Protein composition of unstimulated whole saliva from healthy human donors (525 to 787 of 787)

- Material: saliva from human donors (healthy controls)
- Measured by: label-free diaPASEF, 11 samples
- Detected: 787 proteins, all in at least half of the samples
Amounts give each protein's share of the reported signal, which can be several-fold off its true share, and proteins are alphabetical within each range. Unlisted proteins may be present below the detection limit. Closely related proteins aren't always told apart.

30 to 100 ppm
Putative protein-lysine deacylase ABHD14B (ABHD14B); Adipogenesis regulatory factor (ADIRF); Adipose-secreted signaling protein (ADISSP); Aldo-keto reductase family 1 member A1 (AKR1A1); AMP deaminase 3 (AMPD3); Annexin A6 (ANXA6); Acylamino-acid-releasing enzyme (APEH); DNA repair nuclease/redox regulator APEX1 (APEX1); Adipocyte plasma membrane-associated protein (APMAP); Apolipoprotein C-I (APOC1); Apolipoprotein E (APOE); Amyloid-beta precursor protein (APP); Aquaporin-5 (AQP5); Coatomer subunit delta (ARCN1); Rho GTPase-activating protein 25 (ARHGAP25); ATP synthase F(1) complex subunit alpha, mitochondrial (ATP5F1A); ATP synthase F(1) complex subunit beta, mitochondrial (ATP5F1B); Attractin (ATRN).
Flavin reductase (NADPH) (BLVRB); Bisphosphoglycerate mutase (BPGM); Complement C1q subcomponent subunit C (C1QC); Complement C5 (C5); Complement component C6 (C6); Complement component C9 (C9); Carbonic anhydrase 2 (CA2); Soluble calcium-activated nucleotidase 1 (CANT1); Chromobox protein homolog 3 (CBX3); CD44 antigen (CD44); Liver carboxylesterase 1 (CES1); Cell growth regulator with EF hand domain protein 1 (CGREF1); Tetranectin (CLEC3B); Clathrin heavy chain 1 (CLTC); Calponin-2 (CNN2); Collagen alpha-1(VI) chain (COL6A1); Collagen alpha-2(VI) chain (COL6A2); Coronin-1C (CORO1C).
Carboxypeptidase D (CPD); Serine/threonine-protein phosphatase CPPED1 (CPPED1); Cellular retinoic acid-binding protein 2 (CRABP2); Cathepsin S (CTSS); Cytochrome b-245 light chain (CYBA); CYFIP-related Rac1 interactor B (CYRIB); Drebrin-like protein (DBNL); Desmocollin-3 (DSC3); Elongation factor 1-beta (EEF1B2); EGF-containing fibulin-like extracellular matrix protein 1 (EFEMP1); Pro-epidermal growth factor (EGF); Eukaryotic translation initiation factor 6 (EIF6); Uridylate-specific endoribonuclease (ENDOU); Endoplasmic reticulum resident protein 29 (ERP29); S-formylglutathione hydrolase (ESD); RNA-binding protein EWS (EWSR1); Fibulin-1 (FBLN1); Farnesyl pyrophosphate synthase (FDPS).
Fermitin family homolog 3 (FERMT3); Peptidyl-prolyl cis-trans isomerase FKBP1A (FKBP1A); Fascin (FSCN1); Follistatin-related protein 1 (FSTL1); Lysosomal alpha-glucosidase (GAA); N-acetylgalactosaminyltransferase 7 (GALNT7); 1,4-alpha-glucan-branching enzyme (GBE1); Rab GDP dissociation inhibitor alpha (GDI1); GDP-L-fucose synthase (GFUS); Gamma-glutamyl hydrolase (GGH); Golgi-associated plant pathogenesis-related protein 1 (GLIPR2); Lactoylglutathione lyase (GLO1); Glyoxalase domain-containing protein 4 (GLOD4); Glutamine synthetase (GLUL); Guanine nucleotide-binding protein G(i) subunit alpha-3 (GNAI3); Guanine nucleotide-binding protein G(s) subunit alpha isoforms short (GNAS); Guanine nucleotide-binding protein G(I)/G(S)/G(T) subunit beta-3 (GNB3/GNB1/GNB2/…); G-protein coupled receptor family C group 5 member B (GPRC5B).
Glutathione reductase, mitochondrial (GSR); Glutathione S-transferase Mu 1 (GSTM1/GSTM5); Beta-glucuronidase (GUSB); Glycogenin-1 (GYG1); Histone H1.0 (H1-0); Heme-binding protein 1 (HEBP1); Beta-hexosaminidase subunit alpha (HEXA); Non-histone chromosomal protein HMG-17 (HMGN2/HMGN3); Heterogeneous nuclear ribonucleoprotein A1 (HNRNPA1/HNRNPA1L2/HNRNPA1L3); Heterogeneous nuclear ribonucleoprotein C-like 1 (HNRNPCL1/HNRNPC/HNRNPCL2/…); Heterogeneous nuclear ribonucleoprotein D0 (HNRNPD); Heterogeneous nuclear ribonucleoprotein D-like (HNRNPDL/HNRNPAB); Heterogeneous nuclear ribonucleoprotein K (HNRNPK); Haptoglobin-related protein (HPR); Hornerin (HRNR); Heat shock 70 kDa protein 4 (HSPA4); Basement membrane-specific heparan sulfate proteoglycan core protein (HSPG2); Histatin-1 (HTN1).
Histatin-3 (HTN3); Serine protease HTRA1 (HTRA1); Hypoxia up-regulated protein 1 (HYOU1); Immunoglobulin heavy constant delta (IGHD); Immunoglobulin heavy variable 1-18 (IGHV1-18); Immunoglobulin heavy variable 3-64D (IGHV3-64D); Immunoglobulin kappa variable 1-16 (IGKV1-16); Immunoglobulin kappa variable 1-27 (IGKV1-27/IGKV1-8/IGKV1-9); Immunoglobulin kappa variable 1D-13 (IGKV1D-13/IGKV1-13); Immunoglobulin lambda constant 7 (IGLC7); Immunoglobulin lambda-like polypeptide 1 (IGLL1); Immunoglobulin lambda variable 5-45 (IGLV5-45); Interleukin-36 gamma (IL36G); Interleukin-36 receptor antagonist protein (IL36RN); Inter-alpha-trypsin inhibitor heavy chain H1 (ITIH1); Jupiter microtubule associated homolog 1 (JPT1); Junction plakoglobin (JUP); Kallikrein-6 (KLK6).
Plasma kallikrein (KLKB1); Importin subunit beta-1 (KPNB1); Keratin, type I cytoskeletal 15 (KRT15/KRT12); Cytosol aminopeptidase (LAP3); LIM and SH3 domain protein 1 (LASP1); Lamin-B1 (LMNB1); Lumican (LUM); Acyl-protein thioesterase 1 (LYPLA1); Beta-mannosidase (MANBA); Mesencephalic astrocyte-derived neurotrophic factor (MANF); Mitogen-activated protein kinase 1 (MAPK1); Microtubule-associated protein RP/EB family member 1 (MAPRE1); Myristoylated alanine-rich C-kinase substrate (MARCKS); Maltase-glucoamylase (MGAM); Matrilysin (MMP7); Myotrophin (MTPN); Myeloid-derived growth factor (MYDGF); Myosin light chain 1/3, skeletal muscle isoform (MYL1/MYL3).
Nicotinate phosphoribosyltransferase (NAPRT); Neutrophil cytosol factor 1 (NCF1/NCF1B/NCF1C); Neutrophil cytosol factor 4 (NCF4); Ubiquitin-like protein NEDD8 (NEDD8); Omega-amidase NIT2 (NIT2); NSFL1 cofactor p47 (NSFL1C); ADP-sugar pyrophosphatase (NUDT5); Protein OS-9 (OS9); Proliferation-associated protein 2G4 (PA2G4); Polyadenylate-binding protein 1 (PABPC1/PABPC3); Protein-arginine deiminase type-4 (PADI4); Serine/threonine-protein kinase PAK 2 (PAK2); Protein-L-isoaspartate(D-aspartate) O-methyltransferase (PCMT1); Protein disulfide-isomerase A4 (PDIA4); Protein disulfide-isomerase A6 (PDIA6); Pyridoxal kinase (PDXK); Phosphatidylethanolamine-binding protein 4 (PEBP4); ATP-dependent 6-phosphofructokinase, muscle type (PFKM/PFKL).
N-acetylmuramoyl-L-alanine amidase (PGLYRP2); Elafin (PI3); PITH domain-containing protein 1 (PITHD1); Plakophilin-1 (PKP1); Phospholipase B-like 1 (PLBD1); Perilipin-3 (PLIN3); Serum paraoxonase/arylesterase 1 (PON1); Serine/threonine-protein phosphatase PP1-alpha catalytic subunit (PPP1CA); PML-RARA-regulated adapter molecule 1 (PRAM1); Lysosomal Pro-X carboxypeptidase (PRCP); Peroxiredoxin-4 (PRDX4); cAMP-dependent protein kinase type I-alpha regulatory subunit (PRKAR1A); Vitamin K-dependent protein S (PROS1); Prostasin (PRSS8); Proteasome subunit alpha type-3 (PSMA3); Proteasome subunit alpha type-5 (PSMA5); Proteasome subunit beta type-1 (PSMB1); Proteasome subunit beta type-4 (PSMB4).
Proteasome subunit beta type-6 (PSMB6); Proteasome subunit beta type-7 (PSMB7); Proteasome subunit beta type-8 (PSMB8); Proteasome subunit beta type-9 (PSMB9); 26S proteasome non-ATPase regulatory subunit 9 (PSMD9); Proteasome activator complex subunit 2 (PSME2); Prostaglandin reductase 1 (PTGR1); Receptor-type tyrosine-protein phosphatase C (PTPRC); Glutaminyl-peptide cyclotransferase (QPCT); Ras-related protein Rab-6C (RAB6C/RAB6D); Ras-related C3 botulinum toxin substrate 1 (RAC1); UV excision repair protein RAD23 homolog B (RAD23B); Retinoic acid receptor responder protein 1 (RARRES1); Retinol-binding protein 4 (RBP4); CapZ-interacting protein (RCSD1); Eosinophil cationic protein (RNASE3); Ribonuclease 4 (RNASE4); Reticulon-3 (RTN3).
Protein S100-A10 (S100A10); Sciellin (SCEL); Uteroglobin (SCGB1A1); Secretoglobin family 3A member 1 (SCGB3A1); Methanethiol oxidase (SELENBP1); Septin-6 (SEPTIN6/SEPTIN8/SEPTIN11); Kallistatin (SERPINA4); Corticosteroid-binding globulin (SERPINA6); Plasminogen activator inhibitor 2 (SERPINB2); Serpin B4 (SERPINB4); Protein SETSIP (SETSIP/SET); Secreted frizzled-related protein 1 (SFRP1); Nucleotide exchange factor SIL1 (SIL1); Superoxide dismutase [Mn], mitochondrial (SOD2); Extracellular superoxide dismutase [Cu-Zn] (SOD3); Small proline-rich protein 2F (SPRR2F); Stress-induced-phosphoprotein 1 (STIP1); Small ubiquitin-related modifier 3 (SUMO3/SUMO2/SUMO4).
Transforming growth factor-beta-induced protein ig-h3 (TGFBI); Metalloproteinase inhibitor 2 (TIMP2); Tubulin polymerization-promoting protein family member 3 (TPPP3); Tripartite motif-containing protein 29 (TRIM29); Tubulin alpha-1B chain (TUBA1B/TUBA1A/TUBA1C); Tubulin beta-4A chain (TUBB4A/TUBB/TUBB4B/…); Ubiquitin-conjugating enzyme E2 L3 (UBE2L3/UBE2L5); Vesicle-associated membrane protein-associated protein A (VAPA); Vacuolar protein sorting-associated protein 29 (VPS29); Vacuolar protein sorting-associated protein 4B (VPS4B/FIGNL1/VPS4A); Tryptophan--tRNA ligase, cytoplasmic (WARS1); 14-3-3 protein epsilon (YWHAE); 14-3-3 protein gamma (YWHAG); 14-3-3 protein eta (YWHAH); 14-3-3 protein theta (YWHAQ).

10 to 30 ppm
Beta-centractin (ACTR1B/ACTR1A); Allograft inflammatory factor 1 (AIF1); Delta-aminolevulinic acid dehydratase (ALAD); Annexin A4 (ANXA4); Bleomycin hydrolase (BLMH); Complement C1s subcomponent (C1S); Cullin-associated NEDD8-dissociated protein 1 (CAND1); F-actin-capping protein subunit alpha-2 (CAPZA2); Caspase-14 (CASP14); Cell adhesion molecule CEACAM1 (CEACAM1); Complement factor H-related protein 1 (CFHR1); UMP-CMP kinase (CMPK1); Dipeptidyl peptidase 3 (DPP3); Fructose-1,6-bisphosphatase 1 (FBP1); Low affinity immunoglobulin gamma Fc region receptor III-A (FCGR3A); Ficolin-1 (FCN1); N-acetylgalactosamine-6-sulfatase (GALNS); Golgi apparatus protein 1 (GLG1); Adenosine 5'-monophosphoramidase HINT1 (HINT1); Kallikrein-12 (KLK12); Keratin, type II cytoskeletal 79 (KRT79); Galectin-1 (LGALS1); Leucine-rich repeat flightless-interacting protein 1 (LRRFIP1); Latexin (LXN); Mitochondrial peptide methionine sulfoxide reductase (MSRA); NAD kinase (NADK).
Obg-like ATPase 1 (OLA1); Inorganic pyrophosphatase (PPA1); Peptidyl-prolyl cis-trans isomerase C (PPIC); Serine/threonine-protein phosphatase 2A 65 kDa regulatory subunit A alpha isoform (PPP2R1A); Proteasome subunit beta type-3 (PSMB3); Serine/threonine-protein phosphatase 2A activator (PTPA); Small ribosomal subunit protein uS3 (RPS3); Thyroxine-binding globulin (SERPINA7); Serpin B6 (SERPINB6); Neuroserpin (SERPINI1); STE20-like serine/threonine-protein kinase (SLK); Spectrin beta chain, non-erythrocytic 1 (SPTBN1); Syntaxin-binding protein 2 (STXBP2); Transmembrane protease serine 11E (TMPRSS11E); Tumor protein D54 (TPD52L2); Translin (TSN); Protein unc-13 homolog D (UNC13D); Vacuolar protein sorting-associated protein 35 (VPS35); X-ray repair cross-complementing protein 6 (XRCC6).

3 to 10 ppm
Aldehyde dehydrogenase family 3 member B1 (ALDH3B1/ALDH3B2); Complement component C7 (C7); Gamma-enolase (ENO2); Platelet-activating factor acetylhydrolase IB subunit alpha1 (PAFAH1B3); Transmembrane protease serine 11B (TMPRSS11B).